# Proteome of Rhodopirellula sp. strain 892 cells grown on mannose [1-251 of 2008]

Rhodopirellula sp. strain 892 is a marine planctomycete isolated from the bacterial community living on the brown alga Fucus spiralis. Here the cells were grown with the simple sugar mannose as sole carbon source, which serves as a baseline for comparison with growth on algal polysaccharides. Washed cell pellets were digested and analysed by label-free mass spectrometry.

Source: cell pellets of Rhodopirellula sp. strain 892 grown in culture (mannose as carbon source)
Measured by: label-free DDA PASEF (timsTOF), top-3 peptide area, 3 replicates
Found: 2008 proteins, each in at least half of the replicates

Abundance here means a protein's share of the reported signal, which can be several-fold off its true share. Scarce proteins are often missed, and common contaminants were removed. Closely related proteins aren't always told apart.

hypothetical protein (NNIAPDME_01172): 54000 ppm; hypothetical protein (NNIAPDME_05541): 53000 ppm; hypothetical protein (NNIAPDME_05128): 20000 ppm; 50S ribosomal protein L2 (NNIAPDME_02477): 18000 ppm; hypothetical protein (NNIAPDME_01557): 13000 ppm; DNA-binding protein HU 1 (NNIAPDME_01879): 12000 ppm; hypothetical protein (NNIAPDME_02787): 11000 ppm; hypothetical protein (NNIAPDME_01651): 9800 ppm; hypothetical protein (NNIAPDME_03393): 9800 ppm; Protein translocase subunit SecD (NNIAPDME_01358): 9600 ppm; 30S ribosomal protein S4 (NNIAPDME_02821): 9400 ppm; 30S ribosomal protein S12 (NNIAPDME_01045): 8900 ppm; 50S ribosomal protein L20 (NNIAPDME_00007): 8900 ppm; hypothetical protein (NNIAPDME_05589): 7900 ppm; hypothetical protein (NNIAPDME_02776): 7500 ppm; hypothetical protein (NNIAPDME_02446): 7300 ppm; 30S ribosomal protein S3 (NNIAPDME_02474): 7200 ppm; hypothetical protein (NNIAPDME_05609): 7000 ppm; 50S ribosomal protein L5 (NNIAPDME_02468): 7000 ppm; 50S ribosomal protein L22 (NNIAPDME_02475): 6800 ppm; Cytochrome c oxidase subunit 2 (NNIAPDME_04421): 6700 ppm; hypothetical protein (NNIAPDME_04140): 6700 ppm; 50S ribosomal protein L17 (NNIAPDME_03119): 6500 ppm; hypothetical protein (NNIAPDME_04417): 6500 ppm.
ATP synthase subunit b (NNIAPDME_03467): 6200 ppm; 50S ribosomal protein L23 (NNIAPDME_02478): 6100 ppm; 30S ribosomal protein S5 (NNIAPDME_02464): 6000 ppm; hypothetical protein (NNIAPDME_00126): 5800 ppm; hypothetical protein (NNIAPDME_01415): 5800 ppm; 50S ribosomal protein L24 (NNIAPDME_02469): 5800 ppm; 50S ribosomal protein L19 (NNIAPDME_04067): 5300 ppm; 50S ribosomal protein L3 (NNIAPDME_02480): 5000 ppm; 30S ribosomal protein S7 (NNIAPDME_01046): 5000 ppm; Na(+)-translocating NADH-quinone reductase subunit F (NNIAPDME_04930): 4900 ppm; hypothetical protein (NNIAPDME_06460): 4900 ppm; 30S ribosomal protein S2 (NNIAPDME_03602): 4900 ppm; ATP synthase subunit a (NNIAPDME_03612): 4800 ppm; hypothetical protein (NNIAPDME_04415): 4800 ppm; hypothetical protein (NNIAPDME_00125): 4600 ppm; 30S ribosomal protein S11 (NNIAPDME_03121): 4500 ppm; Protein SphX (NNIAPDME_01125): 4500 ppm; hypothetical protein (NNIAPDME_04667): 4400 ppm; 30S ribosomal protein S8 (NNIAPDME_02467): 4400 ppm; Phosphate-binding protein PstS (NNIAPDME_06336): 4300 ppm; Protein translocase subunit SecY (NNIAPDME_02462): 4300 ppm; 50S ribosomal protein L16 (NNIAPDME_02473): 4300 ppm; Serine/threonine-protein kinase PknD (NNIAPDME_03667): 4200 ppm; hypothetical protein (NNIAPDME_02952): 4200 ppm.
hypothetical protein (NNIAPDME_04120): 4000 ppm; hypothetical protein (NNIAPDME_03807): 3700 ppm; Tol-Pal system protein TolQ (NNIAPDME_02921): 3700 ppm; hypothetical protein (NNIAPDME_03616): 3700 ppm; Tol-Pal system protein TolQ (NNIAPDME_01675): 3600 ppm; 50S ribosomal protein L14 (NNIAPDME_02470): 3500 ppm; Membrane protein insertase YidC (NNIAPDME_01730): 3500 ppm; hypothetical protein (NNIAPDME_01096): 3500 ppm; Type 3 secretion system secretin (NNIAPDME_06559): 3500 ppm; hypothetical protein (NNIAPDME_00215): 3400 ppm; hypothetical protein (NNIAPDME_02574): 3300 ppm; hypothetical protein (NNIAPDME_03238): 3100 ppm; hypothetical protein (NNIAPDME_02211): 3100 ppm; 30S ribosomal protein S13 (NNIAPDME_03122): 3000 ppm; hypothetical protein (NNIAPDME_05184): 3000 ppm; Ammonia channel (NNIAPDME_05034): 2900 ppm; 60 kDa chaperonin 1 (NNIAPDME_03359): 2900 ppm; 50S ribosomal protein L4 (NNIAPDME_02479): 2800 ppm; hypothetical protein (NNIAPDME_00041): 2800 ppm; Uroporphyrinogen decarboxylase (NNIAPDME_01871): 2700 ppm; 30S ribosomal protein S19 (NNIAPDME_02476): 2700 ppm; hypothetical protein (NNIAPDME_01097): 2700 ppm; hypothetical protein (NNIAPDME_05106): 2700 ppm; Na(+)-translocating NADH-quinone reductase subunit C (NNIAPDME_04927): 2600 ppm.
hypothetical protein (NNIAPDME_02673): 2600 ppm; hypothetical protein (NNIAPDME_04085): 2600 ppm; NAD(P)H-quinone oxidoreductase subunit 2 chloroplastic (NNIAPDME_05591): 2600 ppm; 50S ribosomal protein L18 (NNIAPDME_02465): 2500 ppm; hypothetical protein (NNIAPDME_02456): 2500 ppm; Pyruvate phosphate dikinase (NNIAPDME_05806): 2500 ppm; hypothetical protein (NNIAPDME_02416): 2400 ppm; hypothetical protein (NNIAPDME_06524): 2400 ppm; hypothetical protein (NNIAPDME_03530): 2400 ppm; hypothetical protein (NNIAPDME_02775): 2400 ppm; hypothetical protein (NNIAPDME_04624): 2400 ppm; ATP-dependent zinc metalloprotease FtsH (NNIAPDME_05328): 2300 ppm; hypothetical protein (NNIAPDME_06627): 2300 ppm; hypothetical protein (NNIAPDME_03834): 2300 ppm; 30S ribosomal protein S10 (NNIAPDME_02481): 2300 ppm; 50S ribosomal protein L15 (NNIAPDME_02463): 2300 ppm; hypothetical protein (NNIAPDME_05432): 2300 ppm; 30S ribosomal protein S9 (NNIAPDME_02859): 2300 ppm; DNA-directed RNA polymerase subunit beta' (NNIAPDME_01861): 2300 ppm; hypothetical protein (NNIAPDME_01850): 2200 ppm; Protein translocase subunit SecA (NNIAPDME_01742): 2200 ppm; Cytochrome c oxidase subunit 1 (NNIAPDME_04422): 2200 ppm; Polyribonucleotide nucleotidyltransferase (NNIAPDME_04874): 2100 ppm; hypothetical protein (NNIAPDME_00143): 2100 ppm.
hypothetical protein (NNIAPDME_06884): 2100 ppm; hypothetical protein (NNIAPDME_01013): 2000 ppm; Maltodextrin phosphorylase (NNIAPDME_00517): 2000 ppm; hypothetical protein (NNIAPDME_02598): 2000 ppm; Large-conductance mechanosensitive channel (NNIAPDME_00094): 2000 ppm; Na(+)-translocating NADH-quinone reductase subunit B (NNIAPDME_04926): 2000 ppm; Ribonuclease E (NNIAPDME_01856): 2000 ppm; hypothetical protein (NNIAPDME_00262): 2000 ppm; hypothetical protein (NNIAPDME_00260): 2000 ppm; hypothetical protein (NNIAPDME_00679): 1900 ppm; hypothetical protein (NNIAPDME_04416): 1900 ppm; Glucose-1-phosphate adenylyltransferase (NNIAPDME_00028): 1900 ppm; hypothetical protein (NNIAPDME_02660): 1900 ppm; hypothetical protein (NNIAPDME_02471): 1900 ppm; Type 3 secretion system secretin (NNIAPDME_05568): 1800 ppm; hypothetical protein (NNIAPDME_05269): 1800 ppm; hypothetical protein (NNIAPDME_06615): 1800 ppm; Type 3 secretion system secretin (NNIAPDME_05203): 1800 ppm; hypothetical protein (NNIAPDME_05964): 1800 ppm; hypothetical protein (NNIAPDME_03496): 1700 ppm; hypothetical protein (NNIAPDME_05418): 1700 ppm; Aspartate/alanine antiporter (NNIAPDME_05059): 1700 ppm; hypothetical protein (NNIAPDME_00586): 1700 ppm; 30S ribosomal protein S15 (NNIAPDME_00304): 1700 ppm.
hypothetical protein (NNIAPDME_06746): 1700 ppm; hypothetical protein (NNIAPDME_06410): 1700 ppm; Cation/acetate symporter ActP (NNIAPDME_06775): 1700 ppm; Glutamate--tRNA ligase (NNIAPDME_01694): 1600 ppm; Sodium/proline symporter (NNIAPDME_00068): 1600 ppm; hypothetical protein (NNIAPDME_03520): 1600 ppm; Outer membrane protein assembly factor BamB (NNIAPDME_02924): 1600 ppm; Thiol:disulfide interchange protein DsbD (NNIAPDME_02895): 1600 ppm; hypothetical protein (NNIAPDME_05614): 1600 ppm; 50S ribosomal protein L27 (NNIAPDME_01069): 1600 ppm; hypothetical protein (NNIAPDME_03888): 1500 ppm; hypothetical protein (NNIAPDME_01834): 1500 ppm; DNA gyrase subunit A (NNIAPDME_05157): 1500 ppm; hypothetical protein (NNIAPDME_06451): 1500 ppm; hypothetical protein (NNIAPDME_01826): 1500 ppm; 50S ribosomal protein L36 2 (NNIAPDME_02621): 1500 ppm; hypothetical protein (NNIAPDME_02447): 1500 ppm; Glyceraldehyde-3-phosphate dehydrogenase A (NNIAPDME_05511): 1500 ppm; Putative type II secretion system protein G (NNIAPDME_03654): 1500 ppm; hypothetical protein (NNIAPDME_01118): 1400 ppm; hypothetical protein (NNIAPDME_03773): 1400 ppm; RNA polymerase sigma factor SigA (NNIAPDME_00038): 1400 ppm; hypothetical protein (NNIAPDME_01833): 1400 ppm; hypothetical protein (NNIAPDME_01368): 1400 ppm.
hypothetical protein (NNIAPDME_02365): 1400 ppm; hypothetical protein (NNIAPDME_06646): 1400 ppm; hypothetical protein (NNIAPDME_04418): 1400 ppm; hypothetical protein (NNIAPDME_04078): 1300 ppm; Translation initiation factor IF-2 (NNIAPDME_02154): 1300 ppm; hypothetical protein (NNIAPDME_04033): 1300 ppm; 50S ribosomal protein L1 (NNIAPDME_02728): 1300 ppm; putative protein (NNIAPDME_04991): 1300 ppm; hypothetical protein (NNIAPDME_02413): 1300 ppm; hypothetical protein (NNIAPDME_05810): 1300 ppm; hypothetical protein (NNIAPDME_00315): 1300 ppm; Citrate synthase 1 (NNIAPDME_04626): 1300 ppm; hypothetical protein (NNIAPDME_00008): 1300 ppm; NAD(P) transhydrogenase subunit beta (NNIAPDME_02252): 1300 ppm; hypothetical protein (NNIAPDME_04079): 1300 ppm; Cytochrome c biogenesis protein CcsA (NNIAPDME_01736): 1300 ppm; hypothetical protein (NNIAPDME_01803): 1200 ppm; hypothetical protein (NNIAPDME_00703): 1200 ppm; hypothetical protein (NNIAPDME_02047): 1200 ppm; Dipeptide and tripeptide permease A (NNIAPDME_02770): 1200 ppm; hypothetical protein (NNIAPDME_06632): 1200 ppm; hypothetical protein (NNIAPDME_06497): 1200 ppm; Putative type II secretion system protein F (NNIAPDME_03531): 1200 ppm; hypothetical protein (NNIAPDME_01458): 1200 ppm.
hypothetical protein (NNIAPDME_03660): 1200 ppm; Transcription termination factor Rho (NNIAPDME_06774): 1200 ppm; hypothetical protein (NNIAPDME_03187): 1200 ppm; hypothetical protein (NNIAPDME_05136): 1200 ppm; hypothetical protein (NNIAPDME_05470): 1200 ppm; O-acetyl-L-homoserine sulfhydrylase (NNIAPDME_03401): 1100 ppm; hypothetical protein (NNIAPDME_04818): 1100 ppm; hypothetical protein (NNIAPDME_05836): 1100 ppm; hypothetical protein (NNIAPDME_02573): 1100 ppm; Sialic acid transporter NanT (NNIAPDME_01801): 1100 ppm; hypothetical protein (NNIAPDME_03526): 1100 ppm; hypothetical protein (NNIAPDME_02684): 1100 ppm; hypothetical protein (NNIAPDME_05648): 1100 ppm; hypothetical protein (NNIAPDME_04745): 1100 ppm; hypothetical protein (NNIAPDME_03808): 1100 ppm; hypothetical protein (NNIAPDME_01100): 1100 ppm; Multidrug resistance protein MdtC (NNIAPDME_00147): 1100 ppm; hypothetical protein (NNIAPDME_05842): 1100 ppm; hypothetical protein (NNIAPDME_06126): 1000 ppm; Shikimate dehydrogenase (NADP(+)) (NNIAPDME_04878): 1000 ppm; hypothetical protein (NNIAPDME_03814): 1000 ppm; hypothetical protein (NNIAPDME_02506): 1000 ppm; hypothetical protein (NNIAPDME_05562): 1000 ppm; hypothetical protein (NNIAPDME_02219): 980 ppm.
Bifunctional protein Aas (NNIAPDME_05263): 970 ppm; hypothetical protein (NNIAPDME_05615): 960 ppm; hypothetical protein (NNIAPDME_06443): 960 ppm; Efflux pump membrane transporter BepE (NNIAPDME_04912): 950 ppm; hypothetical protein (NNIAPDME_05055): 950 ppm; hypothetical protein (NNIAPDME_03579): 950 ppm; hypothetical protein (NNIAPDME_02635): 940 ppm; hypothetical protein (NNIAPDME_03854): 940 ppm; hypothetical protein (NNIAPDME_05561): 930 ppm; hypothetical protein (NNIAPDME_02860): 920 ppm; hypothetical protein (NNIAPDME_00874): 920 ppm; hypothetical protein (NNIAPDME_01301): 920 ppm; ATP-dependent zinc metalloprotease FtsH (NNIAPDME_00044): 920 ppm; Response regulator protein VraR (NNIAPDME_01691): 920 ppm; 50S ribosomal protein L6 (NNIAPDME_02466): 920 ppm; NAD(P)H-quinone oxidoreductase chain 4 1 (NNIAPDME_05590): 910 ppm; hypothetical protein (NNIAPDME_02551): 910 ppm; hypothetical protein (NNIAPDME_05560): 910 ppm; N-acetylgalactosamine-6-O-sulfatase (NNIAPDME_04897): 910 ppm; Sodium/glucose cotransporter (NNIAPDME_03513): 900 ppm; Amino-acid carrier protein AlsT (NNIAPDME_02918): 890 ppm; Translation initiation factor IF-3 (NNIAPDME_04141): 880 ppm; hypothetical protein (NNIAPDME_00128): 880 ppm; hypothetical protein (NNIAPDME_05650): 870 ppm.
hypothetical protein (NNIAPDME_02147): 870 ppm; hypothetical protein (NNIAPDME_03160): 870 ppm; hypothetical protein (NNIAPDME_04419): 860 ppm; hypothetical protein (NNIAPDME_03615): 850 ppm; hypothetical protein (NNIAPDME_04744): 850 ppm; Inner membrane protein YibH (NNIAPDME_06522): 850 ppm; Peptide transporter CstA (NNIAPDME_01145): 840 ppm; hypothetical protein (NNIAPDME_06253): 830 ppm; hypothetical protein (NNIAPDME_04423): 830 ppm; 60 kDa chaperonin 5 (NNIAPDME_03752): 830 ppm; Sec-independent protein translocase protein TatA (NNIAPDME_00237): 830 ppm; hypothetical protein (NNIAPDME_00170): 830 ppm; hypothetical protein (NNIAPDME_03543): 820 ppm; DNA gyrase subunit A (NNIAPDME_06417): 810 ppm; Multidrug resistance protein MdtE (NNIAPDME_04913): 810 ppm; hypothetical protein (NNIAPDME_06902): 810 ppm; hypothetical protein (NNIAPDME_04828): 810 ppm; hypothetical protein (NNIAPDME_00585): 800 ppm; hypothetical protein (NNIAPDME_02241): 800 ppm; hypothetical protein (NNIAPDME_03163): 790 ppm; hypothetical protein (NNIAPDME_00224): 790 ppm; hypothetical protein (NNIAPDME_03646): 790 ppm; hypothetical protein (NNIAPDME_06613): 780 ppm; Glucosyl-3-phosphoglycerate synthase (NNIAPDME_04616): 780 ppm.
hypothetical protein (NNIAPDME_05592): 760 ppm; 2-oxoglutarate oxidoreductase subunit KorB (NNIAPDME_00265): 760 ppm; hypothetical protein (NNIAPDME_05678): 750 ppm; L-fucose-proton symporter (NNIAPDME_06813): 750 ppm; hypothetical protein (NNIAPDME_06322): 750 ppm; Polyribonucleotide nucleotidyltransferase (NNIAPDME_00303): 750 ppm; hypothetical protein (NNIAPDME_01673): 750 ppm; hypothetical protein (NNIAPDME_02495): 750 ppm; hypothetical protein (NNIAPDME_05630): 750 ppm; hypothetical protein (NNIAPDME_01649): 740 ppm; 50S ribosomal protein L21 (NNIAPDME_02854): 740 ppm.

Ribosomal proteins, ATP synthase and cytochrome c oxidase subunits, and the Sec translocase sit near the top, as expected for a growing bacterial cell. Many abundant proteins are annotated only as hypothetical, reflecting how poorly characterised planctomycete genomes still are.